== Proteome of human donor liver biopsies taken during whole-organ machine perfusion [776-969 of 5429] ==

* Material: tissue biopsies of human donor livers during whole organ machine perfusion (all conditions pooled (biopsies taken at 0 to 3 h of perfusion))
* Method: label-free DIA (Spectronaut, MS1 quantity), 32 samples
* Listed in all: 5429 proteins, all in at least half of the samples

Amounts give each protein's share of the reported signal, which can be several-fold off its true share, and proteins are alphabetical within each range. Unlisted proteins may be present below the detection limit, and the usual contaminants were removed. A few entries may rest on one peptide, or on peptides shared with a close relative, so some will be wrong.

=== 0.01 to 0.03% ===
* ABHD10
* ACLY
* ACSS3
* ACTR1A
* ACTR1B
* AIG1
* AK1
* AKR7A2
* AMDHD1
* ANK1
* ANP32B
* AP2A1
* AP2A2
* AP2B1
* AP2M1
* APEH
* APRT
* ARF6
* ARHGAP1
* ARL6IP5
* ARPC5
* ATIC
* ATL3
* ATP1B1
* ATP5MK
* ATP6V1A
* AUH
* BCKDHA
* BCKDK
* BDH2
* BHMT2
* BRPF3
* CALD1
* CAP1
* CAV1
* CAVIN1
* CD14
* CHCHD3
* CHDH
* CHI3L1
* CLEC4M
* CLIC1
* COL14A1
* COL6A2
* COPE
* CORO1B
* COTL1
* CPSF7
* CTNND1
* CYP4F3
* DAAM1
* DAO
* DDB1
* DDX3X
* DHCR24
* DHX9
* DNAJA1
* DPP3
* EIF2S3
* EIF3A
* EIF3E
* EIF4G1
* EIF5
* EIF6
* EPRS1
* ETHE1
* EZR
* F2
* FBXO22
* FERMT2
* FKBP2
* FSCN1
* FTL
* GAA
* GALNT2
* GLUL
* GLYCTK
* GMPPB
* GNAI2
* GNMT
* HAL
* HARS1
* HDGF
* HMGCS1
* HNRNPC
* HNRNPF
* HNRNPH1
* HNRNPL
* HNRNPM
* HOGA1
* HSD17B8
* HSPA4
* IGHG1
* ILF2
* ILK
* INTS6L
* ITGA1
* ITIH3
* ITPR2
* KYNU
* LACTB
* LAMP2
* LBP
* LDHB
* LONP1
* LRRCC1
* MANF
* MGST3
* MOCOS
* MT-ND2
* MVK
* MYG1
* NARS1
* NBAS
* NDUFA10
* NDUFA2
* NDUFA4
* NDUFA8
* NDUFS3
* NIPSNAP3A
* NME1
* NONO
* NPEPPS
* NPM1
* NSDHL
* NUDC
* NUDT5
* OCIAD2
* PA2G4
* PAPSS2
* PCK1
* PDHB
* PEX3
* PFKM
* PGAM5
* PGM2
* PGRMC2
* PMPCA
* PRKACA
* PRKACB
* PRPS2
* PSMB5
* PSMC3
* PSMC4
* PSMC5
* PSMD2
* PYGB
* RAB18
* RAB43
* RABL3
* RARS1
* RNPEP
* RPL19
* RPL21
* RPS5
* RPS6
* RTCB
* S100A8
* SDF2L1
* SDHC
* SDHD
* SDS
* SDSL
* SEC61B
* SEPHS2
* SERPINB6
* SERPING1
* SERPINH1
* SLC22A1
* SLC25A15
* SLC25A5
* SLC2A2
* SLC4A1
* SPCS2
* SRPRA
* SSR1
* ST13
* STEAP3
* SUB1
* SUCLA2
* TAGLN
* TMEM33
* TXN
* TXNL1
* UBE2D3/UBE2D2
* UBE2L3
* UBE2N
* UROC1
* USP5
* VAPA
* VARS1
* VDAC3
* WDR91
* XRCC5